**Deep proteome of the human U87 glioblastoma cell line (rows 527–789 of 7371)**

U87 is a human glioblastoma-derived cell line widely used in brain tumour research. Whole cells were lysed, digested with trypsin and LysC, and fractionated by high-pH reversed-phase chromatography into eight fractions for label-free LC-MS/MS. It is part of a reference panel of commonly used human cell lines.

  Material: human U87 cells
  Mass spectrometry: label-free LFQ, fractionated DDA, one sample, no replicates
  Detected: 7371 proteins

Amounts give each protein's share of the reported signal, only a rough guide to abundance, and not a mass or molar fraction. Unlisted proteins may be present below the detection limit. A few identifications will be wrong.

527. COPB2 – Coatomer subunit beta' [0.037%]
528. RUVBL2 – RuvB-like 2 [0.037%]
529. FARSA – Phenylalanine--tRNA ligase alpha subunit [0.037%]
530. FABP5 – Fatty acid-binding protein 5 [0.037%]
531. EIF6 – Eukaryotic translation initiation factor 6 [0.037%]
532. PGLS – 6-phosphogluconolactonase [0.037%]
533. USP7 – Ubiquitin carboxyl-terminal hydrolase 7 [0.037%]
534. SRSF3 – Serine/arginine-rich splicing factor 3 [0.037%]
535. EIF4H – Eukaryotic translation initiation factor 4H [0.037%]
536. ARF4 – ADP-ribosylation factor 4 [0.037%]
537. UBE2M – NEDD8-conjugating enzyme Ubc12 [0.037%]
538. MTPN – Myotrophin [0.037%]
539. RTCB – RNA-splicing ligase RtcB homolog [0.037%]
540. PSMA3 – Proteasome subunit alpha type-3 [0.037%]
541. RPS28 – Small ribosomal subunit protein eS28 [0.037%]
542. NAPA – Alpha-soluble NSF attachment protein [0.037%]
543. SEPTIN7 – Septin-7 [0.037%]
544. SDHA – Succinate dehydrogenase [ubiquinone] flavoprotein subunit, mitochondrial [0.037%]
545. PCNA – Proliferating cell nuclear antigen [0.037%]
546. RBM14 – RNA-binding protein 14 [0.037%]
547. ANXA7 – Annexin A7 [0.037%]
548. RPL29 – Large ribosomal subunit protein eL29 [0.037%]
549. TBCA – Tubulin-specific chaperone A [0.036%]
550. UBR4 – E3 ubiquitin-protein ligase UBR4 [0.036%]
551. ESYT1 – Extended synaptotagmin-1 [0.036%]
552. CAST – Calpastatin [0.036%]
553. CLIP1 – CAP-Gly domain-containing linker protein 1 [0.036%]
554. RPS27 – Small ribosomal subunit protein eS27 [0.036%]
555. NUDT5 – ADP-sugar pyrophosphatase [0.036%]
556. GNB2 – Guanine nucleotide-binding protein G(I)/G(S)/G(T) subunit beta-2 [0.036%]
557. CSRP1 – Cysteine and glycine-rich protein 1 [0.036%]
558. SRI – Sorcin [0.036%]
559. EIF3E – Eukaryotic translation initiation factor 3 subunit E [0.036%]
560. RPL23 – Large ribosomal subunit protein uL14 [0.036%]
561. RAB14 – Ras-related protein Rab-14 [0.036%]
562. SEPTIN11 – Septin-11 [0.035%]
563. MYO1C – Unconventional myosin-Ic [0.035%]
564. TNPO1 – Transportin-1 [0.035%]
565. PSMD7 – 26S proteasome non-ATPase regulatory subunit 7 [0.035%]
566. DCTN2 – Dynactin subunit 2 [0.035%]
567. SMS – Spermine synthase [0.035%]
568. PFKM – ATP-dependent 6-phosphofructokinase, muscle type [0.035%]
569. RANBP2 – E3 SUMO-protein ligase RanBP2 [0.035%]
570. ELAVL1 – ELAV-like protein 1 [0.035%]
571. PAK2 – Serine/threonine-protein kinase PAK 2 [0.035%]
572. HLA-A – HLA class I histocompatibility antigen, A alpha chain [0.035%]
573. CDC42 – Cell division control protein 42 homolog [0.035%]
574. USP14 – Ubiquitin carboxyl-terminal hydrolase 14 [0.035%]
575. SUPT16H – FACT complex subunit SPT16 [0.035%]
576. PTMA – Prothymosin alpha [0.035%]
577. LASP1 – LIM and SH3 domain protein 1 [0.035%]
578. PSMC6 – 26S proteasome regulatory subunit 10B [0.035%]
579. PGRMC1 – Membrane-associated progesterone receptor component 1 [0.035%]
580. RPL13A – Large ribosomal subunit protein uL13 [0.035%]
581. CRYBG1 – Beta/gamma crystallin domain-containing protein 1 [0.034%]
582. TBCB – Tubulin-folding cofactor B [0.034%]
583. SRRM2 – Serine/arginine repetitive matrix protein 2 [0.034%]
584. ELOB – Elongin-B [0.034%]
585. NSF – Vesicle-fusing ATPase [0.034%]
586. RPL35A – Large ribosomal subunit protein eL33 [0.034%]
587. FTH1 – Ferritin heavy chain [0.034%]
588. PFAS – Phosphoribosylformylglycinamidine synthase [0.034%]
589. CSDE1 – Cold shock domain-containing protein E1 [0.034%]
590. EIF3D – Eukaryotic translation initiation factor 3 subunit D [0.033%]
591. LETM1 – Mitochondrial proton/calcium exchanger protein [0.033%]
592. RPL32 – Large ribosomal subunit protein eL32 [0.033%]
593. RPL24 – Large ribosomal subunit protein eL24 [0.033%]
594. HARS1 – Histidine--tRNA ligase, cytoplasmic [0.033%]
595. NUP93 – Nuclear pore complex protein Nup93 [0.033%]
596. ARHGAP1 – Rho GTPase-activating protein 1 [0.033%]
597. NACA – Nascent polypeptide-associated complex subunit alpha, muscle-specific form [0.033%]
598. SNRNP70 – U1 small nuclear ribonucleoprotein 70 kDa [0.033%]
599. RPS10-NUDT3 – Small ribosomal subunit protein eS10 [0.033%]
600. RANGAP1 – Ran GTPase-activating protein 1 [0.033%]
601. ECH1 – Delta(3,5)-Delta(2,4)-dienoyl-CoA isomerase, mitochondrial [0.033%]
602. TUBB2B – Tubulin beta-2B chain [0.033%]
603. ATXN2L – Ataxin-2-like protein [0.033%]
604. RPN2 – Dolichyl-diphosphooligosaccharide--protein glycosyltransferase subunit 2 [0.033%]
605. B4DPV7 – Cysteine--tRNA ligase, cytoplasmic [0.033%]
606. PPFIBP1 – Liprin-beta-1 [0.033%]
607. BLVRA – Biliverdin reductase A [0.033%]
608. UBA2 – SUMO-activating enzyme subunit 2 [0.033%]
609. GOT1 – Aspartate aminotransferase, cytoplasmic [0.033%]
610. EIF3F – Eukaryotic translation initiation factor 3 subunit F [0.033%]
611. CAPN1 – Calpain-1 catalytic subunit [0.032%]
612. PTGES3 – Prostaglandin E synthase 3 [0.032%]
613. CYFIP1 – Cytoplasmic FMR1-interacting protein 1 [0.032%]
614. PRKAR1A – cAMP-dependent protein kinase type I-alpha regulatory subunit [0.032%]
615. DPP3 – Dipeptidyl peptidase 3 [0.032%]
616. PSMB5 – Proteasome subunit beta type-5 [0.032%]
617. SRSF7 – Serine/arginine-rich splicing factor 7 [0.032%]
618. HSD17B10 – 3-hydroxyacyl-CoA dehydrogenase type-2 [0.032%]
619. EZR – Ezrin [0.032%]
620. DDOST – Dolichyl-diphosphooligosaccharide--protein glycosyltransferase 48 kDa subunit [0.032%]
621. DSTN – Destrin [0.032%]
622. GOLGB1 – Golgin subfamily B member 1 [0.032%]
623. BAG3 – BAG family molecular chaperone regulator 3 [0.032%]
624. HNRNPF – Heterogeneous nuclear ribonucleoprotein F [0.032%]
625. MAT2A – S-adenosylmethionine synthase isoform type-2 [0.032%]
626. EIF5 – Eukaryotic translation initiation factor 5 [0.032%]
627. ETF1 – Eukaryotic peptide chain release factor subunit 1 [0.032%]
628. ACTBL2 – Beta-actin-like protein 2 [0.032%]
629. G3BP2 – Ras GTPase-activating protein-binding protein 2 [0.032%]
630. DNM2 – Dynamin-2 [0.032%]
631. DLD – Dihydrolipoyl dehydrogenase, mitochondrial [0.031%]
632. UQCRFS1/UQCRFS1P1 – Cytochrome b-c1 complex subunit Rieske, mitochondrial [0.031%]
633. AK1 – Adenylate kinase isoenzyme 1 [0.031%]
634. PSMD5 – 26S proteasome non-ATPase regulatory subunit 5 [0.031%]
635. TXNRD1 – Thioredoxin reductase 1, cytoplasmic [0.031%]
636. ATAD3A – ATPase family AAA domain-containing protein 3A [0.031%]
637. UGDH – UDP-glucose 6-dehydrogenase [0.031%]
638. HNRNPH3 – Heterogeneous nuclear ribonucleoprotein H3 [0.031%]
639. B4E0X8 – Far upstream element-binding protein 1 [0.031%]
640. ATP6V1B2 – V-type proton ATPase subunit B, brain isoform [0.031%]
641. CHD4 – Chromodomain-helicase-DNA-binding protein 4 [0.031%]
642. ACTR1A – Alpha-centractin [0.031%]
643. OPA1 – Dynamin-like GTPase OPA1, mitochondrial [0.031%]
644. SSRP1 – FACT complex subunit SSRP1 [0.031%]
645. A0A1W2PNV4 – Actin-related protein 2/3 complex subunit 1A [0.031%]
646. SPAG9 – C-Jun-amino-terminal kinase-interacting protein 4 [0.03%]
647. RAB2A – Ras-related protein Rab-2A [0.03%]
648. EFHD2 – EF-hand domain-containing protein D2 [0.03%]
649. RPS26 – Small ribosomal subunit protein eS26 [0.03%]
650. VAPA – Vesicle-associated membrane protein-associated protein A [0.03%]
651. PSMC3 – 26S proteasome regulatory subunit 6A [0.03%]
652. RPL28 – Large ribosomal subunit protein eL28 [0.03%]
653. ECPAS – Proteasome adapter and scaffold protein ECM29 [0.03%]
654. MYO1B – Unconventional myosin-Ib [0.03%]
655. TXNDC5 – Thioredoxin domain-containing protein 5 [0.03%]
656. FKBP3 – Peptidyl-prolyl cis-trans isomerase FKBP3 [0.03%]
657. APRT – Adenine phosphoribosyltransferase [0.03%]
658. SUCLG2 – Succinate--CoA ligase [GDP-forming] subunit beta, mitochondrial [0.03%]
659. DDX6 – Probable ATP-dependent RNA helicase DDX6 [0.03%]
660. AK3 – GTP:AMP phosphotransferase AK3, mitochondrial [0.03%]
661. S100A10 – Protein S100-A10 [0.03%]
662. EIF3G – Eukaryotic translation initiation factor 3 subunit G [0.03%]
663. MYBBP1A – Myb-binding protein 1A [0.03%]
664. COX5A – Cytochrome c oxidase subunit 5A, mitochondrial [0.03%]
665. ETFA – Electron transfer flavoprotein subunit alpha, mitochondrial [0.03%]
666. PDCD5 – Programmed cell death protein 5 [0.03%]
667. ENO2 – Gamma-enolase [0.03%]
668. KRAS – GTPase KRas [0.03%]
669. UGGT1 – UDP-glucose:glycoprotein glucosyltransferase 1 [0.029%]
670. ARHGEF2 – Rho guanine nucleotide exchange factor 2 [0.029%]
671. NDUFS1 – NADH-ubiquinone oxidoreductase 75 kDa subunit, mitochondrial [0.029%]
672. BZW1 – eIF5-mimic protein 2 [0.029%]
673. IFI16 – Gamma-interferon-inducible protein 16 [0.029%]
674. SMC4 – Structural maintenance of chromosomes protein 4 [0.029%]
675. CLTA – Clathrin light chain A [0.029%]
676. COX5B – Cytochrome c oxidase subunit 5B, mitochondrial [0.029%]
677. CCAR2 – Cell cycle and apoptosis regulator protein 2 [0.029%]
678. WDR11 – WD repeat-containing protein 11 [0.029%]
679. EPB41L2 – Band 4.1-like protein 2 [0.029%]
680. LRRFIP1 – Leucine rich repeat (In FLII) interacting protein 1, isoform CRA_c [0.029%]
681. HLA-DRB1 – HLA class II histocompatibility antigen, DRB1 beta chain [0.029%]
682. YWHAH – 14-3-3 protein eta [0.029%]
683. FXR1 – RNA-binding protein FXR1 [0.029%]
684. PPA2 – Inorganic pyrophosphatase 2, mitochondrial [0.029%]
685. SERPINB6 – Serpin B6 [0.029%]
686. EHD2 – EH domain-containing protein 2 [0.029%]
687. BOLA2 – BolA-like protein 2 [0.029%]
688. U2AF2 – Splicing factor U2AF 65 kDa subunit [0.029%]
689. EIF3J – Eukaryotic translation initiation factor 3 subunit J [0.029%]
690. ACIN1 – Apoptotic chromatin condensation inducer 1 [0.029%]
691. NUTF2 – Nuclear transport factor 2 [0.028%]
692. DYNC1LI2 – Cytoplasmic dynein 1 light intermediate chain 2 [0.028%]
693. DPYSL3 – Dihydropyrimidinase-related protein 3 [0.028%]
694. NOP58 – Nucleolar protein 58 [0.028%]
695. TP53BP1 – TP53-binding protein 1 [0.028%]
696. RECQL – ATP-dependent DNA helicase Q1 [0.028%]
697. PRDX2 – Peroxiredoxin-2 [0.028%]
698. SNRPD2 – Small nuclear ribonucleoprotein Sm D2 [0.028%]
699. ERH – Enhancer of rudimentary homolog [0.028%]
700. GPD2 – Glycerol-3-phosphate dehydrogenase, mitochondrial [0.028%]
701. SRSF2 – Serine/arginine-rich splicing factor 2 [0.028%]
702. ST13/ST13P5 – Hsc70-interacting protein [0.028%]
703. UQCRB – Cytochrome b-c1 complex subunit 7 [0.028%]
704. CDC37 – Hsp90 co-chaperone Cdc37 [0.028%]
705. PCMT1 – Protein-L-isoaspartate(D-aspartate) O-methyltransferase [0.028%]
706. SQOR – Sulfide:quinone oxidoreductase, mitochondrial [0.028%]
707. FHOD1 – FH1/FH2 domain-containing protein 1 [0.028%]
708. RBBP4 – Histone-binding protein RBBP4 [0.028%]
709. CAPZA1 – F-actin-capping protein subunit alpha-1 [0.028%]
710. SAFB – Scaffold attachment factor B1 [0.028%]
711. PALM2AKAP2 – PALM2 and AKAP2 fusion [0.027%]
712. TNKS1BP1 – 182 kDa tankyrase-1-binding protein [0.027%]
713. PDHA1 – Pyruvate dehydrogenase E1 component subunit alpha, somatic form, mitochondrial [0.027%]
714. SRRT – Serrate RNA effector molecule homolog [0.027%]
715. LUC7L2 – Luc7-like protein [0.027%]
716. PAFAH1B3 – Platelet-activating factor acetylhydrolase IB subunit alpha1 [0.027%]
717. PRRC2C – Protein PRRC2C [0.027%]
718. H3-7 – Histone H3-7 [0.027%]
719. ANXA11 – Annexin [0.027%]
720. IDH3A – Isocitrate dehydrogenase [NAD] subunit alpha, mitochondrial [0.027%]
721. AIMP2 – Aminoacyl tRNA synthase complex-interacting multifunctional protein 2 [0.027%]
722. OCIAD2 – OCIA domain-containing protein 2 [0.027%]
723. RPL30 – Large ribosomal subunit protein eL30 [0.027%]
724. PLOD2 – Procollagen-lysine,2-oxoglutarate 5-dioxygenase 2 [0.026%]
725. GSS – Glutathione synthetase [0.026%]
726. PSME3 – Proteasome activator complex subunit 3 [0.026%]
727. DEK – Protein DEK [0.026%]
728. HNRNPUL1 – Heterogeneous nuclear ribonucleoprotein U-like protein 1 [0.026%]
729. ARCN1 – Coatomer subunit delta [0.026%]
730. RBM8A – RNA-binding protein 8A [0.026%]
731. RPL22 – Large ribosomal subunit protein eL22 [0.026%]
732. TSN – Translin [0.026%]
733. SMC3 – Structural maintenance of chromosomes protein 3 [0.026%]
734. EIF4E – Eukaryotic translation initiation factor 4E [0.026%]
735. KHDRBS1 – KH domain-containing, RNA-binding, signal transduction-associated protein 1 [0.026%]
736. NOP2 – 28S rRNA (cytosine(4447)-C(5))-methyltransferase [0.026%]
737. CBX3 – Chromobox protein homolog 3 [0.026%]
738. ELOC – Elongin-C [0.026%]
739. CPNE3 – Copine-3 [0.026%]
740. MKI67 – Proliferation marker protein Ki-67 [0.026%]
741. LMAN2 – Vesicular integral-membrane protein VIP36 [0.026%]
742. VPS29 – Vacuolar protein sorting-associated protein 29 [0.026%]
743. UBE2N/UBE2NL – Ubiquitin-conjugating enzyme E2 N [0.026%]
744. XPOT – Exportin-T [0.026%]
745. PSMA4 – Proteasome subunit alpha type-4 [0.026%]
746. HM13 – Signal peptide peptidase [0.026%]
747. PEPD – Xaa-Pro dipeptidase [0.025%]
748. CAMK2D – Calcium/calmodulin-dependent protein kinase type II subunit delta [0.025%]
749. MACROH2A1 – Core histone macro-H2A.1 [0.025%]
750. KPNA4 – Importin subunit alpha-3 [0.025%]
751. SEC23A – Protein transport protein Sec23A [0.025%]
752. FUBP3 – Far upstream element-binding protein 3 [0.025%]
753. SUCLG1 – Succinate--CoA ligase [ADP/GDP-forming] subunit alpha, mitochondrial [0.025%]
754. SAE1 – SUMO-activating enzyme subunit 1 [0.025%]
755. AIFM1 – Apoptosis-inducing factor 1, mitochondrial [0.025%]
756. TAF15 – TATA-binding protein-associated factor 2N [0.025%]
757. ALDOC – Fructose-bisphosphate aldolase C [0.025%]
758. LARP1 – La-related protein 1 [0.025%]
759. ITGA5 – Integrin alpha-5 [0.025%]
760. CPOX – Oxygen-dependent coproporphyrinogen-III oxidase, mitochondrial [0.025%]
761. FAM120A – Constitutive coactivator of PPAR-gamma-like protein 1 [0.025%]
762. GSR – Glutathione reductase, mitochondrial [0.025%]
763. ERP29 – Endoplasmic reticulum resident protein 29 [0.025%]
764. RPL35 – Large ribosomal subunit protein uL29 [0.025%]
765. GLOD4 [0.025%]
766. TMPO – Lamina-associated polypeptide 2, isoform alpha [0.025%]
767. MT-CO2 – Cytochrome c oxidase subunit 2 [0.025%]
768. NRDC – Nardilysin [0.025%]
769. SRSF6 – Serine/arginine-rich splicing factor 6 [0.025%]
770. SRM – Spermidine synthase [0.025%]
771. DNAJA1 – DnaJ homolog subfamily A member 1 [0.025%]
772. GET3 – ATPase GET3 [0.025%]
773. SCRN1 – Secernin-1 [0.025%]
774. STAU1 – Double-stranded RNA-binding protein Staufen homolog 1 [0.025%]
775. TNPO3 – Transportin-3 [0.024%]
776. ALYREF – THO complex subunit 4 [0.024%]
777. NUP205 – Nuclear pore complex protein Nup205 [0.024%]
778. RAP1B/RAP1BL – Ras-related protein Rap-1b [0.024%]
779. USP9X – Ubiquitin carboxyl-terminal hydrolase 9X [0.024%]
780. ILF2 – Interleukin enhancer-binding factor 2 [0.024%]
781. ATP5F1C – ATP synthase F(1) complex subunit gamma, mitochondrial [0.024%]
782. CAVIN3 – Caveolae-associated protein 3 [0.024%]
783. RPL21 – Large ribosomal subunit protein eL21 [0.024%]
784. MGST1 – Microsomal glutathione S-transferase 1 [0.024%]
785. HNRNPA0 – Heterogeneous nuclear ribonucleoprotein A0 [0.024%]
786. CAPRIN1 – Caprin-1 [0.024%]
787. BCAP31 – B-cell receptor-associated protein 31 [0.024%]
788. ECHS1 – Enoyl-CoA hydratase, mitochondrial [0.024%]
789. CNOT1 – CCR4-NOT transcription complex subunit 1 [0.024%]